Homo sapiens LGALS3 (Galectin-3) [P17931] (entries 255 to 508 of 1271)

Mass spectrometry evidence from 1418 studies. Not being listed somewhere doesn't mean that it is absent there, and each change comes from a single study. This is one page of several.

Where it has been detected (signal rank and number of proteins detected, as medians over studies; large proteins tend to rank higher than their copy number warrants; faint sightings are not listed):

* SW480 and SW620 cells  no. 390 of 3700 (1 study)
* pancreatic stroma  no. 290 of 2000 (1 study)
* pericytes  no. 520 of 6500 (1 study)
* Merkel cell carcinoma xenograft tumor (Homo sapiens with Mus musculus)  no. 670 of 11000 (1 study)
* adipose-derived stem cells  no. 360 of 3100 (1 study)
* HPAC cells  no. 320 of 2400 (3 studies, 220 to 370)
* SK-OV-3 cells  no. 410 of 3900 (5 studies, 340 to 1100)
* H1944 cells  no. 340 of 2700 (1 study)
* HFF-1 cells (Homo sapiens with Monkeypox virus)  no. 360 of 3000 (1 study)
* type 2 skeletal muscle fibers  no. 290 of 1900 (1 study)
* HCA2 fibroblasts  no. 290 of 2000 (1 study)
* PC-3 cells  no. 500 of 5800 (10 studies, middle half 320 to 630)
* type 1 skeletal muscle fibers  no. 290 of 1900 (1 study)
* meninges  no. 350 of 2800 (2 studies, 170 to 520)
* amniotic fluid cells  no. 280 of 1800 (3 studies, 200 to 280)
* HFE145 cells  no. 320 of 2400 (1 study)
* bone marrow mesenchymal stromal cells  no. 460 of 4800 (2 studies, 230 to 690)
* MCF10A cells  no. 450 of 4500 (10 studies, middle half 240 to 530)
* feces (microbial community with Homo sapiens)  no. 270 of 1600 (2 studies, 110 to 430)
* HFFF2 cells  no. 560 of 6700 (1 study)
* WM989-A6-G3 cells  no. 120 of 280 (1 study)
* Tig120 fibroblasts  no. 400 of 3500 (1 study)
* blood neutrophils  no. 400 of 3500 (10 studies, middle half 320 to 730)
* osteoblasts  no. 580 of 7100 (1 study)
* luminal progenitor cells  no. 520 of 5800 (1 study)
* right atrial appendage  no. 430 of 3900 (1 study)
* JSQ-3 cells  no. 390 of 3300 (1 study)
* MRC-5 cells  no. 410 of 3500 (3 studies, 380 to 1000)
* fibroblasts (Homo sapiens with Human betaherpesvirus 5)  no. 580 of 6900 (1 study)
* hepatocyte-like cells  no. 400 of 3300 (1 study)
* inner limiting membrane  no. 180 of 670 (1 study)
* keratinocytes  no. 450 of 4100 (6 studies, 100 to 1700)
* MCF7 and T47D cells  no. 600 of 7400 (1 study)
* myocardium  no. 380 of 2800 (1 study)
* SW1990 cells  no. 590 of 7000 (1 study)
* HSMM-C3 cells  no. 460 of 4100 (1 study)
* saliva  no. 190 of 740 (13 studies, middle half 170 to 290)
* sputum  no. 220 of 960 (5 studies, 120 to 680)
* alveoli  no. 270 of 1400 (1 study)
* N/TERT keratinocytes  no. 490 of 4700 (1 study)
* coronary artery endothelial cells  no. 490 of 4700 (3 studies, 300 to 1300)
* 92-1 cells  no. 390 of 2900 (1 study)
* iPSC-derived macrophages  no. 490 of 4500 (4 studies, 39 to 750)
* intracranial artery  no. 150 of 420 (1 study)
* THP-1 macrophages  no. 460 of 4000 (10 studies, middle half 230 to 650)
* HPDE cells  no. 370 of 2500 (1 study)
* neutrophils  no. 400 of 3100 (4 studies, 160 to 480)
* semen  no. 260 of 1300 (2 studies, 130 to 390)
* SCC61 cells  no. 420 of 3300 (1 study)
* aortic smooth muscle cells  no. 540 of 5300 (1 study)
* HCC827 cells  no. 500 of 4500 (2 studies, 470 to 530)
* KM12 cells  no. 610 of 6700 (1 study)
* temporal artery  no. 480 of 4200 (1 study)
* prostate  no. 380 of 2500 (5 studies, 160 to 540)
* HFFF-TERT fibroblasts (Homo sapiens with human cytomegalovirus)  no. 570 of 5800 (1 study)
* colon submucosa/wall  no. 410 of 3000 (1 study)
* NP/inner annulus fibrosus  no. 240 of 990 (1 study)
* T47D cells  no. 500 of 4300 (8 studies, middle half 280 to 620)
* intermediate monocytes  no. 490 of 4100 (1 study)
* fibroblasts (Homo sapiens with human cytomegalovirus)  no. 620 of 6600 (1 study)
* SeAx cells  no. 450 of 3500 (1 study)
* HT-29 cells  no. 650 of 7100 (6 studies, 310 to 1300)
* BJ-5ta cells  no. 620 of 6400 (1 study)
* medulla-derived Silk-Ovarioids  no. 190 of 580 (1 study)
* MIA PaCa-2 cells  no. 550 of 5100 (13 studies, middle half 330 to 810)
* skin tumor  no. 630 of 6500 (1 study)
* proximal tubular epithelial cells  no. 620 of 6400 (1 study)
* kidney tubular epithelial cells  no. 750 of 9200 (1 study)
* monocytes (Homo sapiens with Zika virus)  no. 420 of 2800 (1 study)
* BT-549 cells  no. 610 of 5900 (4 studies, 330 to 960)
* cortex-derived Silk-Ovarioids  no. 190 of 580 (1 study)
* adrenal gland  no. 630 of 6300 (3 studies, 530 to 1000)
* NIH:OVCAR-3 cells  no. 560 of 4900 (1 study)
* SiHa cells  no. 300 of 1400 (1 study)
* peripheral nerve  no. 170 of 450 (1 study)
* liver endothelial cells  no. 750 of 8400 (1 study)
* macrophages  no. 490 of 3600 (2 studies, 170 to 820)
* BT-474 cells  no. 630 of 5800 (4 studies, 380 to 700)
* femoral artery  no. 500 of 3600 (1 study)
* cardiac organoids  no. 600 of 5200 (2 studies, 590 to 600)
* A431 cells  no. 650 of 6200 (4 studies, 290 to 770)
* QH cells  no. 490 of 3500 (1 study)
* HCT-15 cells  no. 640 of 5900 (2 studies, 140 to 1100)
* anus  no. 430 of 2600 (1 study)
* meibomian gland carcinoma cells  no. 520 of 3800 (1 study)
* MKN cells  no. 400 of 2200 (1 study)
* EGI-1 cells  no. 650 of 5800 (1 study)
* cancer cell lines  no. 700 of 6600 (1 study)
* lung endothelial cells  no. 800 of 8500 (1 study)
* A549-ACE2 cells (Homo sapiens with Severe acute respiratory syndrome-related coronavirus)  no. 650 of 5700 (1 study)
* Huh7 cells (Homo sapiens with MERS coronavirus)  no. 720 of 6900 (1 study)
* intestinal organoids  no. 300 of 1200 (2 studies, 190 to 410)
* cervix  no. 190 of 460 (1 study)
* HFFF-TERT fibroblasts  no. 730 of 6900 (2 studies, 280 to 1200)
* MD55A3 cells  no. 770 of 7700 (1 study)
* uterine fluid  no. 440 of 2400 (1 study)
* olfactory neuroepithelial cells  no. 480 of 2900 (1 study)
* neuroepithelial stem cells  no. 510 of 3200 (1 study)
* Burkitt lymphoma tumor  no. 620 of 4900 (1 study)
* valve interstitial cells  no. 780 of 7600 (1 study)
* right atrium  no. 650 of 5200 (2 studies, 520 to 780)
* blood outgrowth endothelial cells  no. 820 of 8300 (1 study)
* kidney endothelial cells  no. 840 of 8500 (1 study)
* tumor pericytes  no. 680 of 5600 (1 study)
* thrombus  no. 380 of 1800 (2 studies, 180 to 580)
* kidney stone  no. 180 of 400 (1 study)
* skeletal muscle myotubes  no. 540 of 3400 (2 studies, 220 to 850)
* cardiac endothelial cells  no. 850 of 8400 (1 study)
* H4 cells  no. 660 of 5100 (1 study)
* LS174T cells  no. 640 of 4700 (2 studies, 97 to 1200)
* skin dermal-epidermal junction  no. 280 of 920 (1 study)
* HFF-1 cells (Homo sapiens with Human betaherpesvirus 5)  no. 670 of 5100 (1 study)
* exocrine pancreas parenchyma  no. 470 of 2500 (1 study)
* prostate cancer cells  no. 790 of 7100 (3 studies, 430 to 840)
* U251 cells  no. 690 of 5400 (3 studies, 610 to 2400)
* MDA-MB-468 cells  no. 700 of 5600 (5 studies, 520 to 840)
* mesangial cells  no. 780 of 6800 (1 study)
* DAOY cells  no. 730 of 5900 (2 studies, 660 to 800)
* breast  no. 420 of 1900 (5 studies, 160 to 800)
* CD8+ CAR-T cells  no. 760 of 6400 (1 study)
* epiretinal membrane  no. 320 of 1200 (1 study)
* Panc-1 cells  no. 700 of 5300 (9 studies, middle half 590 to 1200)
* dermal interstitial fluid  no. 340 of 1300 (1 study)
* hematopoietic stem cells  no. 560 of 3500 (1 study)
* induced hepatocytes  no. 740 of 5900 (1 study)
* spleen  no. 560 of 3200 (1 study)
* bronchial epithelial cells  no. 600 of 3700 (3 studies, 200 to 650)
* ACH-3P cells  no. 500 of 2600 (1 study)
* blood  no. 460 of 2200 (2 studies, 330 to 600)
* activated CD4+ T cells  no. 580 of 3400 (1 study)
* left atrium  no. 730 of 5300 (1 study)
* iPSC-derived microglia  no. 700 of 4800 (4 studies, 120 to 4300)
* drain fluid  no. 390 of 1500 (1 study)
* HFE cells  no. 410 of 1700 (1 study)
* HFFF-TERT fibroblasts (Homo sapiens with Vaccinia virus)  no. 850 of 6900 (2 studies, 390 to 1300)
* patient-derived tumoroids  no. 830 of 6600 (1 study)
* tumor  no. 810 of 6200 (1 study)
* BLM cells  no. 900 of 7700 (1 study)
* meningioma  no. 410 of 1600 (2 studies, 210 to 620)
* mural thrombus  no. 430 of 1700 (1 study)
* triple-negative breast cancer cells  no. 490 of 2300 (1 study)
* aortic valve  no. 640 of 3800 (1 study)
* NCI-H838 cells  no. 580 of 3100 (1 study)
* NCI-H1568 cells  no. 880 of 7200 (1 study)
* aortic endothelial cells  no. 820 of 6100 (2 studies, 700 to 940)
* inner annulus fibrosus  no. 330 of 970 (1 study)
* heart left ventricle  no. 580 of 3100 (5 studies, 360 to 1200)
* Huh7 cells  no. 890 of 7200 (11 studies, middle half 490 to 1100)
* A549 cells (Homo sapiens with Influenza A virus)  no. 880 of 7100 (4 studies, 510 to 1500)
* HSC-6 cells  no. 600 of 3200 (1 study)
* LM3 cells  no. 770 of 5300 (1 study)
* A549 cells  no. 840 of 6200 (30 studies, middle half 590 to 1900)
* KGN cells  no. 680 of 4100 (3 studies, 570 to 740)
* stool microbiome (microbial community with Homo sapiens)  no. 290 of 720 (1 study)
* bone marrow leukemic blasts  no. 500 of 2200 (1 study)
* adipocytes  no. 660 of 3700 (2 studies, 210 to 1100)
* heart  no. 570 of 2800 (5 studies, 300 to 760)
* craniopharyngioma  no. 650 of 3600 (1 study)
* GAMG cells  no. 910 of 7000 (2 studies, 410 to 1400)
* HMy2.C1R cells  no. 960 of 7700 (1 study)
* MDA-MB-231 cells  no. 720 of 4300 (38 studies, middle half 430 to 1100)
* Huh7 cells (Homo sapiens with Severe acute respiratory syndrome coronavirus 2)  no. 840 of 5900 (2 studies, 650 to 1000)
* lymph node  no. 490 of 2000 (1 study)
* SNU-423 cells  no. 900 of 6600 (1 study)
* PC-3 and PC-3M cells  no. 570 of 2600 (1 study)
* iris  no. 580 of 2800 (1 study)
* hepatic progenitor cells  no. 640 of 3400 (1 study)
* dental plaque (microbial community with Homo sapiens)  no. 550 of 2500 (1 study)
* glioma stem cells  no. 940 of 7000 (3 studies, 610 to 2000)
* CuFi-5 cells  no. 680 of 3700 (1 study)
* WI-38 cells  no. 570 of 2500 (1 study)
* A549 cells (Homo sapiens with Severe acute respiratory syndrome coronavirus 2)  no. 720 of 4100 (4 studies, 510 to 930)
* MCF7-TR cells  no. 400 of 1300 (1 study)
* cerebral arteries  no. 240 of 430 (1 study)
* surgical drain fluid  no. 470 of 1700 (1 study)
* 1321N1 cells  no. 1200 of 11000 (1 study)
* outer annulus fibrosus  no. 450 of 1500 (1 study)
* tonsil  no. 690 of 3600 (2 studies, 600 to 770)
* red blood cells  no. 260 of 520 (4 studies, 69 to 540)
* abdominal aorta  no. 280 of 600 (1 study)
* cultured cancer cells  no. 1100 of 8300 (1 study)
* Ewing sarcoma cells  no. 1000 of 7300 (1 study)
* tumor interstitial fluid  no. 550 of 2200 (1 study)
* A1847 cells  no. 780 of 4400 (1 study)
* wound fluid  no. 320 of 750 (1 study)
* pancreas  no. 700 of 3600 (6 studies, 80 to 990)
* glomeruli  no. 730 of 3800 (2 studies, 660 to 800)
* epidermal keratinocytes  no. 640 of 2900 (3 studies, 21 to 1700)
* cholangiocytes  no. 1000 of 7500 (1 study)
* hTERT RPE-1 cells  no. 940 of 6100 (2 studies, 860 to 1000)
* SUM159PT cells  no. 900 of 5600 (6 studies, 480 to 4400)
* urine  no. 500 of 1700 (8 studies, middle half 470 to 660)
* T cells  no. 740 of 3700 (3 studies, 230 to 1700)
* UPMM2 cells  no. 660 of 3000 (1 study)
* A549 cells (Homo sapiens with Influenza B virus)  no. 880 of 5300 (1 study)
* OVCAR-8 cells  no. 940 of 6000 (3 studies, 810 to 3500)
* CaOV3 cells  no. 860 of 5000 (1 study)
* AC16 cells  no. 980 of 6500 (2 studies, 750 to 1200)
* NUGC-4 cells  no. 590 of 2300 (1 study)
* iPSC-derived astrocytes  no. 1000 of 6800 (4 studies, 360 to 1500)
* coronary artery  no. 370 of 880 (1 study)
* LX-2 cells  no. 1100 of 7300 (2 studies, 990 to 1100)
* BT-20 cells  no. 960 of 6000 (2 studies, 190 to 1700)
* Purkinje cells  no. 720 of 3400 (1 study)
* occipital artery  no. 810 of 4200 (1 study)
* A431/CCKBR cells  no. 740 of 3500 (1 study)
* urinary bladder  no. 700 of 3100 (2 studies, 450 to 950)
* SK-HEP-1 cells  no. 760 of 3600 (1 study)
* umbilical vein endothelial cells  no. 940 of 5400 (5 studies, 220 to 2000)
* HK-2 cells  no. 870 of 4600 (2 studies, 510 to 1200)
* bronchoalveolar lavage fluid (Homo sapiens with Severe acute respiratory syndrome coronavirus 2)  no. 350 of 720 (1 study)
* MKN45 cells  no. 630 of 2400 (1 study)
* olfactory mucosa  no. 750 of 3300 (1 study)
* HCT116 cells  no. 930 of 5100 (34 studies, middle half 650 to 1200)
* HK-2 cells (Homo sapiens with Severe acute respiratory syndrome coronavirus 2)  no. 860 of 4300 (1 study)
* regulatory T cells  no. 720 of 3100 (1 study)
* A-498 cells  no. 960 of 5300 (2 studies, 590 to 1300)
* thoracic aorta  no. 1100 of 6800 (1 study)
* Caki-2 cells  no. 600 of 2100 (2 studies, 550 to 660)
* glioblastoma stem cells  no. 720 of 2900 (2 studies, 710 to 720)
* PSN1 cells  no. 1300 of 8900 (1 study)
* embryo  no. 460 of 1200 (1 study)
* medulloblastoma tumor  no. 1200 of 8300 (1 study)
* Huh7 xenograft tumor (Homo sapiens with Mus musculus)  no. 890 of 4400 (1 study)
* HPNE cells  no. 950 of 4900 (1 study)
* CHP-212 cells  no. 590 of 1900 (1 study)
* cervical squamous cell carcinoma cells  no. 1100 of 6300 (1 study)
* seminal vesicle  no. 590 of 1800 (1 study)
* perirhinal cortex  no. 970 of 4900 (1 study)
* bile  no. 620 of 2000 (2 studies, 520 to 730)
* iPSC-derived myoblasts  no. 1100 of 5700 (1 study)
* motor cortex  no. 780 of 3000 (1 study)
* cerebral organoids  no. 1100 of 5700 (6 studies, 620 to 4300)
* HEK293A cells  no. 940 of 4400 (1 study)
* KYSE-270 cells  no. 1300 of 8300 (1 study)
* H1792 cells  no. 770 of 2900 (1 study)
* kidney  no. 750 of 2700 (10 studies, middle half 620 to 800)
* cerebellar cortex  no. 550 of 1500 (1 study)
* SUIT-2 cells  no. 690 of 2300 (2 studies, 660 to 720)
* RD cells  no. 1300 of 7700 (2 studies, 1100 to 1400)
* MDA-MB-231-LM2 cells  no. 1100 of 5600 (1 study)
* WM-266-4 cells  no. 720 of 2500 (1 study)
* NCI-H1650 cells  no. 840 of 3300 (1 study)
* memory T cells  no. 1100 of 5500 (1 study)
* myotubes  no. 730 of 2500 (3 studies, 730 to 920)
* trophectoderm stem cells  no. 800 of 3000 (1 study)
* MDA-MB-436 cells  no. 590 of 1600 (1 study)
* tubulointerstitium  no. 520 of 1300 (1 study)
* nasal mucosa  no. 730 of 2400 (2 studies, 200 to 1200)
* lentoid bodies  no. 1400 of 8700 (1 study)
* oral squamous cell carcinoma tissue  no. 610 of 1700 (1 study)
* left atrial appendage  no. 700 of 2200 (1 study)
* 2102Ep cells  no. 850 of 3200 (1 study)
* MRC-5 cells (Homo sapiens with Simian adenovirus Y25 with Severe acute respiratory syndrome coronavirus 2)  no. 1200 of 5900 (1 study)